Title: RNF175 – RING finger protein 175 in Homo sapiens

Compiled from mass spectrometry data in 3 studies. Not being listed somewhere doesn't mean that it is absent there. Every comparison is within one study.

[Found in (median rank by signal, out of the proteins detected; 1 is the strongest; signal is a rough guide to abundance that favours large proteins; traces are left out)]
• Hs 578T cells | #3800 of 5800 (1 study)
• SH-SY5Y cells | #5200 of 9400 (1 study)
• HFFF2 cells (Homo sapiens with Human betaherpesvirus 5) | #4500 of 6800 (1 study)